== Protein abundance in human HuH-1 hepatocellular carcinoma cells (1 to 266 of 8007) ==

HuH-1 is a human cell line derived from an adult hepatocellular carcinoma and is regarded as relatively well differentiated. Untreated cells were lysed whole and profiled by label-free data-independent mass spectrometry, with protein amounts estimated by iBAQ.

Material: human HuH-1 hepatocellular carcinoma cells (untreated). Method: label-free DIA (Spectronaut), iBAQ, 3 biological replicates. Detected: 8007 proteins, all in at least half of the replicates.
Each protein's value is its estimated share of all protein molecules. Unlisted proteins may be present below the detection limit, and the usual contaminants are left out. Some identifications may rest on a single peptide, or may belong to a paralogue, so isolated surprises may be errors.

rank,gene,description,share (%)
1,H4C1,Histone H4,7.3
2,ACTB,"Actin, cytoplasmic 1",3.4
3,AKR1B10,Aldo-keto reductase family 1 member B10,2.9
4,H3C15,Histone H3.2,2.6
5,EEF1A1,Elongation factor 1-alpha 1,2.1
6,AKR1C1,Aldo-keto reductase family 1 member C1,2.1
7,KRT8,"Keratin, type II cytoskeletal 8",1.6
8,GAPDH,Glyceraldehyde-3-phosphate dehydrogenase,1.4
9,TUBB4B,Tubulin beta-4B chain,1.3
10,PFN1,Profilin-1,1.2
11,PRDX1,Peroxiredoxin-1,1.2
12,PPIA,Peptidyl-prolyl cis-trans isomerase A,1.1
13,KRT18,"Keratin, type I cytoskeletal 18",1.1
14,ALDH1A1,Aldehyde dehydrogenase 1A1,1
15,ENO1,Alpha-enolase,0.96
16,HSP90AB1,Heat shock protein HSP 90-beta,0.82
17,GSTA1,Glutathione S-transferase A1,0.7
18,PKM,Pyruvate kinase PKM,0.61
19,H1-4,Histone H1.4,0.57
20,PEBP1,Phosphatidylethanolamine-binding protein 1,0.57
21,CES1,Liver carboxylesterase 1,0.52
22,EIF5A,Eukaryotic translation initiation factor 5A-1,0.52
23,ANXA2,Annexin A2,0.46
24,HSPA8,Heat shock cognate 71 kDa protein,0.45
25,RAN,GTP-binding nuclear protein Ran,0.45
26,NPM1,Nucleophosmin,0.44
27,NME2,Nucleoside diphosphate kinase B,0.44
28,HSPE1,"10 kDa heat shock protein, mitochondrial",0.43
29,UGDH,UDP-glucose 6-dehydrogenase,0.41
30,PRDX6,Peroxiredoxin-6,0.4
31,RPS25,Small ribosomal subunit protein eS25,0.38
32,CFL1,Cofilin-1,0.38
33,PGD,"6-phosphogluconate dehydrogenase, decarboxylating",0.37
34,MIF,Macrophage migration inhibitory factor,0.37
35,HSPD1,"60 kDa heat shock protein, mitochondrial",0.36
36,NQO1,NAD(P)H dehydrogenase [quinone] 1,0.36
37,TKT,Transketolase,0.34
38,TPI1,Triosephosphate isomerase,0.34
39,S100A6,Protein S100-A6,0.34
40,HNRNPA1,Heterogeneous nuclear ribonucleoprotein A1,0.34
41,RPS18,Small ribosomal subunit protein uS13,0.33
42,RPS28,Small ribosomal subunit protein eS28,0.33
43,LDHA,L-lactate dehydrogenase A chain,0.32
44,G6PD,Glucose-6-phosphate 1-dehydrogenase,0.31
45,EIF4A1,Eukaryotic initiation factor 4A-I,0.31
46,H1-5,Histone H1.5,0.31
47,RPS14,Small ribosomal subunit protein uS11,0.31
48,RPL27,Large ribosomal subunit protein eL27,0.3
49,TUBA1B,Tubulin alpha-1B chain,0.3
50,RPL36,Large ribosomal subunit protein eL36,0.3
51,EEF2,Elongation factor 2,0.29
52,TXN,Thioredoxin,0.29
53,MDH2,"Malate dehydrogenase, mitochondrial",0.27
54,AHCY,Adenosylhomocysteinase,0.26
55,TUBB,Tubulin beta chain,0.26
56,RPL13,Large ribosomal subunit protein eL13,0.26
57,RPS3,Small ribosomal subunit protein uS3,0.25
58,ALDOA,Fructose-bisphosphate aldolase A,0.25
59,HNRNPA2B1,Heterogeneous nuclear ribonucleoproteins A2/B1,0.25
60,YWHAB,14-3-3 protein beta/alpha,0.25
61,AKR1C3,Aldo-keto reductase family 1 member C3,0.24
62,RPSA,Small ribosomal subunit protein uS2,0.24
63,RPL22,Large ribosomal subunit protein eL22,0.24
64,ATP5F1B,"ATP synthase F(1) complex subunit beta, mitochondrial",0.23
65,PGK1,Phosphoglycerate kinase 1,0.23
66,RPS9,Small ribosomal subunit protein uS4,0.23
67,RPS13,Small ribosomal subunit protein uS15,0.23
68,RPL14,Large ribosomal subunit protein eL14,0.22
69,TALDO1,Transaldolase,0.22
70,HSPB1,Heat shock protein beta-1,0.22
71,RPS20,Small ribosomal subunit protein uS10,0.21
72,RPL26,Large ribosomal subunit protein uL24,0.21
73,HSPA5,Endoplasmic reticulum chaperone BiP,0.21
74,FABP1,"Fatty acid-binding protein, liver",0.21
75,RPLP2,Large ribosomal subunit protein P2,0.21
76,ENO2,Gamma-enolase,0.21
77,TUBB2A,Tubulin beta-2A chain,0.2
78,HNRNPK,Heterogeneous nuclear ribonucleoprotein K,0.2
79,RPL7A,Large ribosomal subunit protein eL8,0.2
80,RPL4,Large ribosomal subunit protein uL4,0.2
81,PGAM1,Phosphoglycerate mutase 1,0.2
82,RPL12,Large ribosomal subunit protein uL11,0.2
83,RPLP0,Large ribosomal subunit protein uL10,0.2
84,RPL6,Large ribosomal subunit protein eL6,0.19
85,ANXA1,Annexin A1,0.19
86,SLC25A5,ADP/ATP translocase 2,0.19
87,RPS8,Small ribosomal subunit protein eS8,0.19
88,RPL27A,Large ribosomal subunit protein uL15,0.19
89,RPL10A,Large ribosomal subunit protein uL1,0.19
90,HNRNPC,Heterogeneous nuclear ribonucleoproteins C1/C2,0.19
91,RPL23A,Large ribosomal subunit protein uL23,0.19
92,ATP5F1A,"ATP synthase F(1) complex subunit alpha, mitochondrial",0.19
93,RPS15A,Small ribosomal subunit protein uS8,0.18
94,PTGR1,Prostaglandin reductase 1,0.18
95,PDIA3,Protein disulfide-isomerase A3,0.18
96,RPL7,Large ribosomal subunit protein uL30,0.18
97,RPS16,Small ribosomal subunit protein uS9,0.18
98,EEF1D,Elongation factor 1-delta,0.18
99,RPL18,Large ribosomal subunit protein eL18,0.17
100,KRT19,"Keratin, type I cytoskeletal 19",0.17
101,RPL31,Large ribosomal subunit protein eL31,0.17
102,SRSF3,Serine/arginine-rich splicing factor 3,0.17
103,HSP90AA1,Heat shock protein HSP 90-alpha,0.17
104,RPS3A,Small ribosomal subunit protein eS1,0.17
105,RPS4X,"Small ribosomal subunit protein eS4, X isoform",0.17
106,S100A10,Protein S100-A10,0.16
107,EEF1G,Elongation factor 1-gamma,0.16
108,RPL38,Large ribosomal subunit protein eL38,0.16
109,ACTA2,"Actin, aortic smooth muscle",0.16
110,RPS17,Small ribosomal subunit protein eS17,0.16
111,HSPA9,"Stress-70 protein, mitochondrial",0.15
112,IDH1,Isocitrate dehydrogenase [NADP] cytoplasmic,0.15
113,HMGB1,High mobility group protein B1,0.15
114,RPL23,Large ribosomal subunit protein uL14,0.15
115,RPL29,Large ribosomal subunit protein eL29,0.15
116,RPS10,Small ribosomal subunit protein eS10,0.14
117,HNRNPU,Heterogeneous nuclear ribonucleoprotein U,0.14
118,PTMA,Prothymosin alpha,0.14
119,GPI,Glucose-6-phosphate isomerase,0.14
120,RPS7,Small ribosomal subunit protein eS7,0.14
121,RPS6,Small ribosomal subunit protein eS6,0.14
122,RPL35,Large ribosomal subunit protein uL29,0.14
123,RPS19,Small ribosomal subunit protein eS19,0.14
124,NCL,Nucleolin,0.14
125,RPS27L,Ribosomal protein eS27-like,0.14
126,TAGLN2,Transgelin-2,0.14
127,RPL13A,Large ribosomal subunit protein uL13,0.13
128,PARK7,Parkinson disease protein 7,0.13
129,RACK1,Small ribosomal subunit protein RACK1,0.13
130,LASP1,LIM and SH3 domain protein 1,0.13
131,RPS21,Small ribosomal subunit protein eS21,0.13
132,EPHX1,Epoxide hydrolase 1,0.13
133,ETFB,Electron transfer flavoprotein subunit beta,0.13
134,EEF1B2,Elongation factor 1-beta,0.12
135,RPL30,Large ribosomal subunit protein eL30,0.12
136,RPL5,Large ribosomal subunit protein uL18,0.12
137,VDAC1,Non-selective voltage-gated ion channel VDAC1,0.12
138,PHB1,Prohibitin 1,0.12
139,YWHAE,14-3-3 protein epsilon,0.12
140,LMNA,Prelamin-A/C,0.12
141,RPL11,Large ribosomal subunit protein uL5,0.12
142,HSPA2,Heat shock-related 70 kDa protein 2,0.12
143,PA2G4,Proliferation-associated protein 2G4,0.12
144,RPL35A,Large ribosomal subunit protein eL33,0.12
145,RPL8,Large ribosomal subunit protein uL2,0.12
146,LRRC59,Leucine-rich repeat-containing protein 59,0.12
147,AGR2,Anterior gradient protein 2 homolog,0.12
148,VCP,Transitional endoplasmic reticulum ATPase,0.11
149,RPL21,Large ribosomal subunit protein eL21,0.11
150,CCT3,T-complex protein 1 subunit gamma,0.11
151,CBR1,Carbonyl reductase [NADPH] 1,0.11
152,RPL15,Large ribosomal subunit protein eL15,0.11
153,YWHAZ,14-3-3 protein zeta/delta,0.11
154,RPS11,Small ribosomal subunit protein uS17,0.11
155,VIM,Vimentin,0.11
156,RPL17,Large ribosomal subunit protein uL22,0.11
157,HINT1,Adenosine 5'-monophosphoramidase HINT1,0.11
158,P4HB,Protein disulfide-isomerase,0.11
159,RPL34,Large ribosomal subunit protein eL34,0.11
160,PPIB,Peptidyl-prolyl cis-trans isomerase B,0.11
161,VDAC2,Non-selective voltage-gated ion channel VDAC2,0.1
162,SNRPD2,Small nuclear ribonucleoprotein Sm D2,0.1
163,NONO,Non-POU domain-containing octamer-binding protein,0.1
164,PCBP2,Poly(rC)-binding protein 2,0.1
165,RPL10,Large ribosomal subunit protein uL16,0.1
166,PHB2,Prohibitin-2,0.1
167,ALDH2,"Aldehyde dehydrogenase, mitochondrial",0.1
168,GSTO1,Glutathione S-transferase omega-1,0.1
169,UBE2N,Ubiquitin-conjugating enzyme E2 N,0.1
170,HNRNPH1,Heterogeneous nuclear ribonucleoprotein H,0.099
171,SNRPD3,Small nuclear ribonucleoprotein Sm D3,0.099
172,CCT2,T-complex protein 1 subunit beta,0.096
173,RPL24,Large ribosomal subunit protein eL24,0.096
174,PTGES3,Prostaglandin E synthase 3,0.095
175,RDX,Radixin,0.094
176,ANXA5,Annexin A5,0.094
177,S100P,Protein S100-P,0.094
178,ALDH1A2,Retinal dehydrogenase 2,0.092
179,RPS2,Small ribosomal subunit protein uS5,0.091
180,LDHB,L-lactate dehydrogenase B chain,0.091
181,PRDX5,"Peroxiredoxin-5, mitochondrial",0.089
182,CCT8,T-complex protein 1 subunit theta,0.089
183,SET,Protein SET,0.088
184,SSBP1,"Single-stranded DNA-binding protein, mitochondrial",0.088
185,ARF3,ADP-ribosylation factor 3,0.088
186,UBA1,Ubiquitin-like modifier-activating enzyme 1,0.087
187,ARHGDIA,Rho GDP-dissociation inhibitor 1,0.086
188,RPS29,Small ribosomal subunit protein uS14,0.086
189,PCBP1,Poly(rC)-binding protein 1,0.086
190,POTEI,POTE ankyrin domain family member I,0.085
191,RPS5,Small ribosomal subunit protein uS7,0.084
192,RPS24,Small ribosomal subunit protein eS24,0.084
193,RPLP1,Large ribosomal subunit protein P1,0.084
194,FUS,RNA-binding protein FUS,0.083
195,SNRPE,Small nuclear ribonucleoprotein E,0.083
196,GCLM,Glutamate--cysteine ligase regulatory subunit,0.083
197,SRSF1,Serine/arginine-rich splicing factor 1,0.083
198,PDLIM1,PDZ and LIM domain protein 1,0.08
199,RPL9,Large ribosomal subunit protein uL6,0.079
200,RPS12,Small ribosomal subunit protein eS12,0.078
201,HSPA6,Heat shock 70 kDa protein 6,0.078
202,CS,"Citrate synthase, mitochondrial",0.078
203,FKBP1A,Peptidyl-prolyl cis-trans isomerase FKBP1A,0.078
204,YBX1,Y-box-binding protein 1,0.077
205,RPL3,Large ribosomal subunit protein uL3,0.074
206,XRCC6,X-ray repair cross-complementing protein 6,0.073
207,DDX5,Probable ATP-dependent RNA helicase DDX5,0.073
208,SRSF2,Serine/arginine-rich splicing factor 2,0.073
209,C1QBP,"Complement component 1 Q subcomponent-binding protein, mitochondrial",0.072
210,PABPC1,Polyadenylate-binding protein 1,0.072
211,H2AC20,Histone H2A type 2-C,0.072
212,DDX39B,Spliceosome RNA helicase DDX39B,0.072
213,TCP1,T-complex protein 1 subunit alpha,0.072
214,RPS23,Small ribosomal subunit protein uS12,0.071
215,PSMA7,Proteasome subunit alpha type-7,0.071
216,CCT6A,T-complex protein 1 subunit zeta,0.071
217,PRDX3,"Thioredoxin-dependent peroxide reductase, mitochondrial",0.07
218,RPL32,Large ribosomal subunit protein eL32,0.069
219,NAP1L1,Nucleosome assembly protein 1-like 1,0.069
220,RPL19,Large ribosomal subunit protein eL19,0.069
221,SUB1,Activated RNA polymerase II transcriptional coactivator p15,0.069
222,SRP14,Signal recognition particle 14 kDa protein,0.068
223,CCT4,T-complex protein 1 subunit delta,0.068
224,GDI2,Rab GDP dissociation inhibitor beta,0.068
225,FASN,Fatty acid synthase,0.068
226,DDT,D-dopachrome decarboxylase,0.068
227,RHOA,Transforming protein RhoA,0.068
228,RPL28,Large ribosomal subunit protein eL28,0.068
229,CLIC1,Chloride intracellular channel protein 1,0.067
230,ANP32B,Acidic leucine-rich nuclear phosphoprotein 32 family member B,0.066
231,FLNB,Filamin-B,0.066
232,LGALS4,Galectin-4,0.066
233,SRSF7,Serine/arginine-rich splicing factor 7,0.066
234,RPS15,Small ribosomal subunit protein uS19,0.065
235,SHMT2,"Serine hydroxymethyltransferase, mitochondrial",0.065
236,IMPDH2,Inosine-5'-monophosphate dehydrogenase 2,0.065
237,UBE2V1,Ubiquitin-conjugating enzyme E2 variant 1,0.065
238,AKR1B1,Aldo-keto reductase family 1 member B1,0.064
239,HNRNPM,Heterogeneous nuclear ribonucleoprotein M,0.064
240,SYNCRIP,Heterogeneous nuclear ribonucleoprotein Q,0.064
241,SNRPD1,Small nuclear ribonucleoprotein Sm D1,0.063
242,TXNDC17,Thioredoxin domain-containing protein 17,0.062
243,H3-7,Histone H3-7,0.062
244,STIP1,Stress-induced-phosphoprotein 1,0.062
245,PTBP1,Polypyrimidine tract-binding protein 1,0.062
246,GSTA2,Glutathione S-transferase A2,0.061
247,TMA7,Translation machinery-associated protein 7,0.061
248,RAB7A,Ras-related protein Rab-7a,0.061
249,ETFA,"Electron transfer flavoprotein subunit alpha, mitochondrial",0.061
250,APRT,Adenine phosphoribosyltransferase,0.061
251,GLUD1,"Glutamate dehydrogenase 1, mitochondrial",0.061
252,RPS26,Small ribosomal subunit protein eS26,0.061
253,PPA1,Inorganic pyrophosphatase,0.06
254,HNRNPD,Heterogeneous nuclear ribonucleoprotein D0,0.06
255,H2AC21,Histone H2A type 2-B,0.06
256,ECHS1,"Enoyl-CoA hydratase, mitochondrial",0.06
257,EIF6,Eukaryotic translation initiation factor 6,0.06
258,APEX1,DNA repair nuclease/redox regulator APEX1,0.059
259,RAB1B,Ras-related protein Rab-1B,0.059
260,ERP29,Endoplasmic reticulum resident protein 29,0.059
261,HMGB3,High mobility group protein B3,0.059
262,PRDX2,Peroxiredoxin-2,0.059
263,CYCS,Cytochrome c,0.058
264,VAPA,Vesicle-associated membrane protein-associated protein A,0.058
265,SQSTM1,Sequestosome-1,0.058
266,FAU,Ubiquitin-like FUBI-ribosomal protein eS30 fusion protein,0.058

Alongside histones, actin and KRT8/KRT18, the top ranks include drug- and aldehyde-metabolising enzymes: AKR1B10, AKR1C1, ALDH1A1, GSTA1, NQO1 and liver carboxylesterase CES1. Pentose-phosphate enzymes (G6PD, PGD, TKT) are also high, consistent with strong NADPH-dependent detoxification capacity.